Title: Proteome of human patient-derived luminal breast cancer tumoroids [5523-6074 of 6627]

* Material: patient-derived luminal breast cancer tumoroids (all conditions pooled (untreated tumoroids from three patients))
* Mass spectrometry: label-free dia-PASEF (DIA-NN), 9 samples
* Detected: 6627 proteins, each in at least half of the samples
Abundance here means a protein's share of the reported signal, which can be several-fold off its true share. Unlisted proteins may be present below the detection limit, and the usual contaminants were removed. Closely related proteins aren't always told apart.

* ANGEL2; 12 ppm
* MARVELD3; 12 ppm
* YJU2; 12 ppm
* RNF130; 12 ppm
* SYS1; 12 ppm
* ATG2B; 12 ppm
* ARHGAP31; 12 ppm
* TRIM4; 12 ppm
* TSPAN3; 12 ppm
* TAOK2; 12 ppm
* RAD54L2; 12 ppm
* PRKCA; 12 ppm
* AP1S3; 12 ppm
* YRDC; 12 ppm
* TAF4; 12 ppm
* CHPT1; 12 ppm
* SEMA3C; 12 ppm
* CYP4F11; 12 ppm
* RMDN2; 12 ppm
* RPL22L1; 12 ppm
* NUDT18; 12 ppm
* MCTP2; 12 ppm
* OSBPL5; 12 ppm
* ST6GALNAC1; 12 ppm
* ICOSLG; 12 ppm
* ZDHHC6; 12 ppm
* ABHD5; 12 ppm
* WDR6; 12 ppm
* DIP2A; 12 ppm
* MMTAG2; 12 ppm
* RALGPS2; 12 ppm
* NOL3; 12 ppm
* DMXL1; 12 ppm
* GDAP2; 12 ppm
* PDCD2L; 12 ppm
* MADD; 12 ppm
* DNAJC21; 12 ppm
* SRFBP1; 12 ppm
* TANGO6; 12 ppm
* LRRC8D; 12 ppm
* RB1CC1; 12 ppm
* PARL; 12 ppm
* SLC46A3; 12 ppm
* UTP11; 12 ppm
* ATRN; 12 ppm
* NADK; 12 ppm
* RRN3; 12 ppm
* AP5S1; 12 ppm
* MED25; 12 ppm
* TTC9C; 12 ppm
* MGAT3; 12 ppm
* SLC35F2; 12 ppm
* AURKB; 12 ppm
* KDM6A; 12 ppm
* TLK1; 12 ppm
* CABLES1; 12 ppm
* MPV17L2; 12 ppm
* APOBEC3B; 12 ppm
* TBC1D2B; 12 ppm
* TEAD1; 12 ppm
* SCYL3; 12 ppm
* MGRN1; 12 ppm
* VPS41; 12 ppm
* KDM4A; 12 ppm
* FRY; 12 ppm
* MEN1; 12 ppm
* TMEM62; 12 ppm
* ST7; 12 ppm
* SLC29A3; 12 ppm
* SLC25A29; 12 ppm
* IP6K1; 12 ppm
* COMMD7; 12 ppm
* GCNT1; 12 ppm
* LYRM1; 12 ppm
* ULK3; 11 ppm
* MED13; 11 ppm
* NSMCE1; 11 ppm
* TRMT10A; 11 ppm
* LMBRD2; 11 ppm
* POLR2L; 11 ppm
* GSTO2; 11 ppm
* INTS12; 11 ppm
* DENND4B; 11 ppm
* C12orf57; 11 ppm
* GATC; 11 ppm
* KTI12; 11 ppm
* TRPM7; 11 ppm
* TLK2; 11 ppm
* UGT2B7; 11 ppm
* ELP5; 11 ppm
* SSU72; 11 ppm
* PDF; 11 ppm
* CPTP; 11 ppm
* MOCS2; 11 ppm
* HMBOX1; 11 ppm
* DCAF11; 11 ppm
* FER1L6; 11 ppm
* TSC22D4; 11 ppm
* PHACTR4; 11 ppm
* KATNB1; 11 ppm
* MRPS16; 11 ppm
* COMMD8; 11 ppm
* R3HDM4; 11 ppm
* RIOK3; 11 ppm
* PHF3; 11 ppm
* MKI67; 11 ppm
* NOTCH3; 11 ppm
* TRIM27; 11 ppm
* NEPRO; 11 ppm
* FHIP1B; 11 ppm
* PIGQ; 11 ppm
* PNPLA8; 11 ppm
* YEATS4; 11 ppm
* PHF5A; 11 ppm
* HELLS; 11 ppm
* PCSK6; 11 ppm
* GNL3L; 11 ppm
* STARD7; 11 ppm
* RAB30; 11 ppm
* VMA12; 11 ppm
* TMEM186; 11 ppm
* NGRN; 11 ppm
* B3GLCT; 11 ppm
* NUDT6; 11 ppm
* ESF1; 11 ppm
* GPN1; 11 ppm
* RASA3; 11 ppm
* DHX33; 11 ppm
* C1orf122; 11 ppm
* CTTNBP2NL; 11 ppm
* RNF126; 11 ppm
* WIZ; 11 ppm
* NFX1; 11 ppm
* F8A1; 11 ppm
* LRATD1; 11 ppm
* HAUS5; 11 ppm
* KIF4A; 11 ppm
* ITSN1; 11 ppm
* MRPS12; 11 ppm
* AMFR; 11 ppm
* PEX13; 11 ppm
* GPAM; 11 ppm
* CRACR2A; 11 ppm
* OSBPL10; 11 ppm
* TMEM164; 11 ppm
* NCOR2; 11 ppm
* SEMA4G; 11 ppm
* BORCS6; 11 ppm
* DPH5; 11 ppm
* RFX5; 11 ppm
* CNOT6; 11 ppm
* C3orf33; 11 ppm
* CXXC1; 11 ppm
* MFSD3; 11 ppm
* MTMR2; 11 ppm
* RIN1; 11 ppm
* INPP5B; 11 ppm
* MLX; 11 ppm
* RNF220; 11 ppm
* RHBDF2; 11 ppm
* ANKIB1; 11 ppm
* CCM2; 11 ppm
* GMEB2; 11 ppm
* MGAT2; 11 ppm
* SLAIN2; 11 ppm
* SCAF1; 11 ppm
* MBTPS1; 11 ppm
* REEP3; 11 ppm
* MORF4L1; 11 ppm
* ETV6; 11 ppm
* COX11; 11 ppm
* AP4B1; 11 ppm
* TMEM219; 11 ppm
* MON1A; 11 ppm
* LSM12; 11 ppm
* PIK3AP1; 11 ppm
* FBXL4; 11 ppm
* PLXNA1; 11 ppm
* NAALADL2; 11 ppm
* TMEM53; 11 ppm
* BRK1; 11 ppm
* PRIM1; 11 ppm
* ZDHHC14; 11 ppm
* MTARC1; 10 ppm
* DTNB; 10 ppm
* FRMD5; 10 ppm
* IFT25; 10 ppm
* DRAP1; 10 ppm
* ZFC3H1; 10 ppm
* TMEM131; 10 ppm
* FNDC3B; 10 ppm
* CHMP1A; 10 ppm
* RLIG1; 10 ppm
* ZMIZ2; 10 ppm
* BLOC1S4; 10 ppm
* SH3D19; 10 ppm
* GPR108; 10 ppm
* CACTIN; 10 ppm
* ITPR1; 10 ppm
* TLCD1; 10 ppm
* TUBE1; 10 ppm
* TRIT1; 10 ppm
* RSPRY1; 10 ppm
* MYCBP; 10 ppm
* MAD2L1; 10 ppm
* TCP11L1; 10 ppm
* RASGRF2; 10 ppm
* TECPR1; 10 ppm
* N4BP1; 10 ppm
* UBE3B; 10 ppm
* TMEM126B; 10 ppm
* FERRY3; 10 ppm
* SPHK2; 10 ppm
* RAP2A; 10 ppm
* ART3; 10 ppm
* CDKN2A; 10 ppm
* CLK4; 10 ppm
* IRAK1; 10 ppm
* G6PC3; 10 ppm
* GPKOW; 10 ppm
* MB21D2; 10 ppm
* CGAS; 10 ppm
* WNK2; 10 ppm
* GPATCH8; 10 ppm
* PIP5K1A; 10 ppm
* MAGED1; 10 ppm
* SH3YL1; 10 ppm
* DTX4; 10 ppm
* POLE; 10 ppm
* DPY19L4; 10 ppm
* CIAO2B; 10 ppm
* GGA3; 10 ppm
* SLC35B1; 10 ppm
* AP5B1; 10 ppm
* PLA2G4F; 10 ppm
* PATZ1; 10 ppm
* SRD5A3; 10 ppm
* NPDC1; 10 ppm
* OGFOD3; 10 ppm
* RAPGEF6; 10 ppm
* SHROOM1; 10 ppm
* PCNT; 10 ppm
* CMTR2; 10 ppm
* ZWILCH; 10 ppm
* CRYM; 10 ppm
* MICU1; 10 ppm
* FBXO42; 10 ppm
* CHD3; 10 ppm
* DQX1; 10 ppm
* HDAC8; 10 ppm
* ATP2C2; 10 ppm
* ISY1; 10 ppm
* GCFC2; 10 ppm
* IFT122; 10 ppm
* BAG1; 9.9 ppm
* MAB21L4; 9.9 ppm
* DHX35; 9.9 ppm
* PKLR; 9.9 ppm
* SLC49A4; 9.8 ppm
* RELL1; 9.8 ppm
* NCAPG2; 9.8 ppm
* TRIM65; 9.8 ppm
* RNF113A; 9.8 ppm
* MAST2; 9.8 ppm
* SMCR8; 9.8 ppm
* BEND3; 9.8 ppm
* KMT2C; 9.8 ppm
* FAM83B; 9.7 ppm
* CKAP2; 9.7 ppm
* ACTR3B; 9.7 ppm
* R3HDM1; 9.7 ppm
* CGGBP1; 9.7 ppm
* KDM4B; 9.7 ppm
* RSBN1L; 9.7 ppm
* EHF; 9.7 ppm
* PAIP2; 9.7 ppm
* VPS13B; 9.7 ppm
* ARHGEF38; 9.7 ppm
* NFKBIB; 9.7 ppm
* ZDHHC20; 9.7 ppm
* HMOX1; 9.7 ppm
* TMEM260; 9.7 ppm
* SECISBP2L; 9.7 ppm
* ABCA3; 9.6 ppm
* ERCC6; 9.6 ppm
* GRAMD2B; 9.6 ppm
* PLEKHG5; 9.6 ppm
* FHIP2B; 9.5 ppm
* INPPL1; 9.5 ppm
* LIPE; 9.5 ppm
* XPA; 9.5 ppm
* SGF29; 9.5 ppm
* ERN1; 9.5 ppm
* MLLT1; 9.5 ppm
* TUBGCP5; 9.4 ppm
* B4GALT3; 9.4 ppm
* MKLN1; 9.4 ppm
* PLEKHA1; 9.4 ppm
* PGAP4; 9.4 ppm
* LACC1; 9.4 ppm
* EDC3; 9.4 ppm
* NEMP1; 9.4 ppm
* TRAPPC13; 9.3 ppm
* PLPP3; 9.3 ppm
* MIER1; 9.3 ppm
* PRPF18; 9.3 ppm
* ZNHIT6; 9.3 ppm
* RNFT1; 9.3 ppm
* ATG101; 9.3 ppm
* SCML2; 9.3 ppm
* CASKIN2; 9.3 ppm
* CLGN; 9.3 ppm
* NANP; 9.3 ppm
* NUP42; 9.3 ppm
* LRRC41; 9.2 ppm
* SLC6A9; 9.2 ppm
* ASAP3; 9.2 ppm
* PDK2; 9.2 ppm
* CRADD; 9.2 ppm
* PCTP; 9.2 ppm
* SP3; 9.2 ppm
* NUDT15; 9.1 ppm
* CENPI; 9.1 ppm
* AP4M1; 9.1 ppm
* DVL2; 9.1 ppm
* ALAS1; 9.1 ppm
* AGTPBP1; 9.1 ppm
* SAP30BP; 9.1 ppm
* COMMD10; 9 ppm
* KYAT1; 9 ppm
* PAN2; 9 ppm
* TRPC4AP; 9 ppm
* VEZT; 9 ppm
* PMS2; 9 ppm
* FAM241A; 9 ppm
* PPP1R37; 9 ppm
* ZBTB21; 9 ppm
* ADGRG6; 8.9 ppm
* PHAF1; 8.9 ppm
* ZNF703; 8.9 ppm
* AGFG2; 8.9 ppm
* GATA6; 8.9 ppm
* APC; 8.9 ppm
* SASH1; 8.9 ppm
* RSL24D1; 8.9 ppm
* FAM118A; 8.9 ppm
* MAN2A2; 8.8 ppm
* SPIRE2; 8.8 ppm
* ANKRD27; 8.8 ppm
* NBEA; 8.8 ppm
* SMC6; 8.8 ppm
* EXT1; 8.8 ppm
* VPS54; 8.8 ppm
* TNFRSF10D; 8.8 ppm
* RAVER2; 8.8 ppm
* PIGX; 8.8 ppm
* DGCR2; 8.8 ppm
* MED31; 8.8 ppm
* LNX2; 8.8 ppm
* TAPBPL; 8.8 ppm
* TYSND1; 8.8 ppm
* OSTM1; 8.8 ppm
* SLC25A32; 8.8 ppm
* TMEM143; 8.7 ppm
* CHD8; 8.7 ppm
* LIMD1; 8.7 ppm
* SMNDC1; 8.7 ppm
* MNX1; 8.7 ppm
* ISG20L2; 8.7 ppm
* STARD13; 8.7 ppm
* FBLIM1; 8.7 ppm
* DMXL2; 8.7 ppm
* TYMS; 8.7 ppm
* IRS1; 8.7 ppm
* ASAP2; 8.7 ppm
* PARP2; 8.7 ppm
* SLC52A2; 8.6 ppm
* SFSWAP; 8.6 ppm
* MAST4; 8.6 ppm
* MUC17; 8.6 ppm
* BORCS5; 8.6 ppm
* TMEM248; 8.6 ppm
* CASZ1; 8.6 ppm
* SUZ12; 8.6 ppm
* RASAL2; 8.6 ppm
* LZTR1; 8.6 ppm
* DSCC1; 8.6 ppm
* ATF7IP; 8.5 ppm
* FSAF1; 8.5 ppm
* KBTBD4; 8.5 ppm
* TRPT1; 8.5 ppm
* CLN3; 8.5 ppm
* NUFIP2; 8.5 ppm
* TUT1; 8.5 ppm
* MTFR1; 8.5 ppm
* PARP16; 8.5 ppm
* TMEM132A; 8.5 ppm
* BUD23; 8.4 ppm
* ERI1; 8.4 ppm
* CYB5R4; 8.4 ppm
* FOSL2; 8.4 ppm
* MAP2K5; 8.4 ppm
* JMJD7; 8.4 ppm
* DIAPH3; 8.4 ppm
* IFRD1; 8.4 ppm
* GEMIN8; 8.4 ppm
* ATP13A3; 8.4 ppm
* SENP2; 8.4 ppm
* PIGM; 8.3 ppm
* STON2; 8.3 ppm
* WDHD1; 8.3 ppm
* NPNT; 8.3 ppm
* ERCC4; 8.2 ppm
* RILPL1; 8.2 ppm
* RNF114; 8.2 ppm
* TENT4B; 8.2 ppm
* ZSWIM8; 8.2 ppm
* VPS37A; 8.2 ppm
* MAP3K4; 8.2 ppm
* DHX34; 8.2 ppm
* ABHD4; 8.2 ppm
* HNF1A; 8.2 ppm
* ATAD2; 8.2 ppm
* PPP1R3D; 8.2 ppm
* UBIAD1; 8.1 ppm
* DPH7; 8.1 ppm
* DYNC2LI1; 8.1 ppm
* RBL2; 8.1 ppm
* C1orf43; 8.1 ppm
* CAMKK1; 8.1 ppm
* SIPA1L1; 8.1 ppm
* WIPF2; 8.1 ppm
* RC3H1; 8 ppm
* GALNT10; 8 ppm
* LIMK2; 8 ppm
* TYK2; 8 ppm
* SOX9; 8 ppm
* APTX; 8 ppm
* FAM111B; 8 ppm
* COA6; 8 ppm
* PYROXD1; 8 ppm
* RBMX2; 8 ppm
* FUT4; 8 ppm
* SIPA1L3; 8 ppm
* PLA2G4B; 7.9 ppm
* SNX33; 7.9 ppm
* ATL1; 7.9 ppm
* NIPA2; 7.9 ppm
* NCBP2AS2; 7.9 ppm
* RXRA; 7.9 ppm
* ZNF644; 7.9 ppm
* METTL8; 7.9 ppm
* SLC20A1; 7.9 ppm
* AFAP1; 7.9 ppm
* TFDP1; 7.8 ppm
* REXO4; 7.8 ppm
* GGACT; 7.8 ppm
* ATP9B; 7.8 ppm
* MYL6B; 7.8 ppm
* RBM15B; 7.8 ppm
* SLC52A3; 7.8 ppm
* PIGN; 7.8 ppm
* PRC1; 7.8 ppm
* RSAD1; 7.8 ppm
* GTPBP2; 7.7 ppm
* TWNK; 7.7 ppm
* DIS3L; 7.7 ppm
* SNX7; 7.7 ppm
* SP110; 7.7 ppm
* MCUB; 7.7 ppm
* PRRC2B; 7.7 ppm
* XYLT2; 7.7 ppm
* TRAF3; 7.7 ppm
* TRMT2B; 7.7 ppm
* NOTCH1; 7.6 ppm
* CFAP410; 7.6 ppm
* ANO9; 7.6 ppm
* FLRT3; 7.6 ppm
* FCHSD1; 7.6 ppm
* PDCD7; 7.6 ppm
* THAP11; 7.6 ppm
* BAIAP2L2; 7.5 ppm
* PHRF1; 7.5 ppm
* CHAF1B; 7.5 ppm
* CHEK1; 7.5 ppm
* BAP1; 7.5 ppm
* PIP5K1C; 7.5 ppm
* AKTIP; 7.5 ppm
* SUPT7L; 7.5 ppm
* ZNF148; 7.5 ppm
* SERGEF; 7.5 ppm
* UPRT; 7.5 ppm
* TRIM36; 7.5 ppm
* SETX; 7.5 ppm
* ESPN; 7.5 ppm
* ARPP19; 7.5 ppm
* BLTP3A; 7.5 ppm
* NEK3; 7.5 ppm
* APBB2; 7.4 ppm
* RAB3IP; 7.4 ppm
* JUND; 7.4 ppm
* PDSS1; 7.4 ppm
* TMEM175; 7.4 ppm
* NFRKB; 7.4 ppm
* NEK6; 7.4 ppm
* NR1H2; 7.4 ppm
* ZCCHC4; 7.4 ppm
* IFNGR1; 7.4 ppm
* TIMM10; 7.4 ppm
* FBXW2; 7.4 ppm
* UGCG; 7.4 ppm
* CISD3; 7.4 ppm
* TBC1D14; 7.4 ppm
* ZCCHC3; 7.4 ppm
* SLC25A44; 7.3 ppm
* COMMD2; 7.3 ppm
* ZDHHC21; 7.3 ppm
* HDAC10; 7.3 ppm
* USP32; 7.3 ppm
* ZNF143; 7.3 ppm
* GPN2; 7.3 ppm
* MAPK8; 7.3 ppm
* CHAC2; 7.3 ppm
* BBS1; 7.3 ppm
* L1CAM; 7.2 ppm
* TSEN2; 7.2 ppm
* CMTM6; 7.2 ppm
* ZMYM4; 7.2 ppm
* FOXRED2; 7.2 ppm
* TNIP2; 7.2 ppm
* PUS7L; 7.2 ppm
* FTSJ1; 7.2 ppm
* STEEP1; 7.2 ppm
* C19orf25; 7.1 ppm
* ZNF451; 7.1 ppm
* BRAP; 7.1 ppm
* KIN; 7.1 ppm
* ACAD11; 7.1 ppm
* SETD1A; 7.1 ppm
* ACYP1; 7.1 ppm
* PRCC; 7.1 ppm
* IFT27; 7.1 ppm
* KIF22; 7.1 ppm
* KIAA1671; 7 ppm
* HERC2; 7 ppm
* FBXW4; 7 ppm
* KICS2; 7 ppm
* GFER; 7 ppm
* CAMKMT; 7 ppm
* TEPSIN; 7 ppm
* GPN3; 7 ppm
* DDX60; 7 ppm